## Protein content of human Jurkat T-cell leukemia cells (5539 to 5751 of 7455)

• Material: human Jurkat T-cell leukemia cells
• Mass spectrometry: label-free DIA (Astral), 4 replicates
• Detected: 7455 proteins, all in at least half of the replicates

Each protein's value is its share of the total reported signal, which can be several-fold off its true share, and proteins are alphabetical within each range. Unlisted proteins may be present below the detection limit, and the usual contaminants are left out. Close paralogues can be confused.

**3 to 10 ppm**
ACTA1/ACTG2/ACTA2 [P68133]; ACTR6 [Q9GZN1]; AGO1 [Q9UL18]; AKAP11 [Q9UKA4]; ALKBH8 [Q96BT7]; ANAPC16 [Q96DE5]; ANO10 [Q9NW15]; APEX2 [Q9UBZ4]; APOL3 [O95236]; ARHGAP30 [Q7Z6I6]; ARHGEF11 [O15085]; ARNT [P27540]; ATAD2B [Q9ULI0]; ATG13 [O75143]; ATM [Q13315]; ATP11B [Q9Y2G3]; ATXN1L [P0C7T5]; ATXN7 [O15265]; B4GALT3 [O60512]; BIRC2 [Q13490]; BORCS5 [Q969J3].
C12orf56 [Q8IXR9]; C2CD2L [O14523]; CACUL1 [Q86Y37]; CCDC186 [Q7Z3E2]; CDIN1 [Q9Y2V0]; CDT1 [Q9H211]; CENPL [Q8N0S6]; CENPS [Q8N2Z9]; CFAP418 [Q96NL8]; CHD7 [Q9P2D1]; CHKB [Q9Y259]; CHST14 [Q8NCH0]; CLCC1 [Q96S66]; CLCN5 [P51795]; CLDND1 [Q9NY35]; CLGN [O14967]; COMMD6 [Q7Z4G1]; COQ8B [Q96D53]; CRADD [P78560]; CRYBG3 [Q68DQ2]; CYB5R4 [Q7L1T6].
CYSTM1 [Q9H1C7]; DAPK3 [O43293]; DENND3 [A2RUS2]; DHRS11 [Q6UWP2]; DIPK2A [Q8NDZ4]; DNAJB4 [Q9UDY4]; DNAJC30 [Q96LL9]; ELOVL1 [Q9BW60]; EPG5 [Q9HCE0]; EXD2 [Q9NVH0]; FAM169A [Q9Y6X4]; FAM241A [Q8N8J7]; FBXO33 [Q7Z6M2]; FBXO42 [Q6P3S6]; GALNT6 [Q8NCL4]; GAS2L1 [Q99501]; GK2/GK/GK3 [Q14410]; GOLM2 [Q6P4E1]; GRPEL2 [Q8TAA5]; HAUS1 [Q96CS2]; HAUS2 [Q9NVX0].
HEATR6 [Q6AI08]; HIP1 [O00291]; HSCB [Q8IWL3]; IFRD1 [O00458]; INO80 [Q9ULG1]; ISY1 [Q9ULR0]; ITPRID2 [P28290]; JADE2 [Q9NQC1]; JADE3 [Q92613]; KANSL2 [Q9H9L4]; KBTBD6/KBTBD7 [Q86V97]; KBTBD8 [Q8NFY9]; KDM4A [O75164]; KIFAP3 [Q92845]; LDAF1 [Q96B96]; LDLRAP1 [Q5SW96]; LGALS9 [O00182]; LGMN [Q99538]; LRRC8A [Q8IWT6]; MALSU1 [Q96EH3]; MAN2B2 [Q9Y2E5].
MCM10 [Q7L590]; MED13L [Q71F56]; MED25 [Q71SY5]; MGA [Q8IWI9]; MLX [Q9UH92]; MPRIP [Q6WCQ1]; MTCL2 [O94964]; MTFMT [Q96DP5]; MTIF3 [Q9H2K0]; MTMR3 [Q13615]; MUTYH [Q9UIF7]; MVB12B [Q9H7P6]; MYBL2 [P10244]; NAB2 [Q15742]; NAF1 [Q96HR8]; NDOR1 [Q9UHB4]; NDUFAB1 [O14561]; NECAP1 [Q8NC96]; NEK3 [P51956]; NEK4 [P51957]; NFAT5 [O94916].
NFX1 [Q12986]; NKIRAS2 [Q9NYR9]; NPAT [Q14207]; NR3C1 [P04150]; ODR4 [Q5SWX8]; ORAI1 [Q96D31]; OSBPL5 [Q9H0X9]; PAN2 [Q504Q3]; PAPSS2 [O95340]; PARS2 [Q7L3T8]; PDK2 [Q15119]; PDZD8 [Q8NEN9]; PEX12 [O00623]; PGS1 [Q32NB8]; PI4K2B [Q8TCG2]; PIAS4 [Q8N2W9]; PIGX [Q8TBF5]; PIP4P2 [Q8N4L2]; PLA2G15 [Q8NCC3]; PLCL2 [Q9UPR0]; PLEKHM2 [Q8IWE5].
PLOD1 [Q02809]; PMS1 [P54277]; POLR1E [Q9GZS1]; POLR2D [O15514]; POP5 [Q969H6]; PRMT9 [Q6P2P2]; PRR36 [Q9H6K5]; PTPN9 [P43378]; RAB12 [Q6IQ22]; RAB28 [P51157]; RAB3IP [Q96QF0]; RAD54L2 [Q9Y4B4]; RAP1GAP2 [Q684P5]; RASSF7 [Q02833]; RBCK1 [Q9BYM8]; RBL1 [P28749]; RCCD1 [A6NED2]; RCE1 [Q9Y256]; RERE [Q9P2R6]; RIGI [O95786]; RNF10 [Q8N5U6].
SCAMP4 [Q969E2]; SCAPER [Q9BY12]; SCRN2 [Q96FV2]; SCYL3 [Q8IZE3]; SEPSECS [Q9HD40]; SETDB1 [Q15047]; SLC11A2 [P49281]; SLC26A6 [Q9BXS9]; SLC39A6 [Q13433]; SLC43A1 [O75387]; SLC44A1 [Q8WWI5]; SLC4A10 [Q6U841]; SNX11 [Q9Y5W9]; SPATS2 [Q86XZ4]; SPOP [O43791]; SSBP3 [Q9BWW4]; ST7 [Q9NRC1]; STIM2 [Q9P246]; SUMO1 [P63165]; TAF5L [O75529]; TBC1D23 [Q9NUY8].
TEFM [Q96QE5]; TERF1 [P54274]; TESC [Q96BS2]; TGOLN2 [O43493]; TICRR [Q7Z2Z1]; TIMM10 [P62072]; TINF2 [Q9BSI4]; TLE5 [Q08117]; TMEM115 [Q12893]; TMEM128 [Q5BJH2]; TMEM131L [A2VDJ0]; TMEM165 [Q9HC07]; TMEM65 [Q6PI78]; TMSB4X [P62328]; TMUB2 [Q71RG4]; TRPC4AP [Q8TEL6]; TSPAN15 [O95858]; TST [Q16762]; TTL [Q8NG68]; TTPAL [Q9BTX7]; UBE4B [O95155].
VAV2 [P52735]; VPS13D [Q5THJ4]; WDR24 [Q96S15]; WDR4 [P57081]; WDSUB1 [Q8N9V3]; WHR1 [P49842]; WRAP73 [Q9P2S5]; WWP2 [O00308]; XXYLT1 [Q8NBI6]; YIPF2 [Q9BWQ6]; ZBTB21 [Q9ULJ3]; ZC2HC1A [Q96GY0]; ZC3H3 [Q8IXZ2]; ZC3H7B [Q9UGR2]; ZDHHC13 [Q8IUH4]; ZDHHC20 [Q5W0Z9]; ZFP36L2 [P47974]; ZNF106 [Q9H2Y7]; ZNF189 [O75820]; ZNF281 [Q9Y2X9]; ZNF444 [Q8N0Y2].
ZNF609 [O15014]; ZNF668 [Q96K58]; ZNF691 [Q5VV52].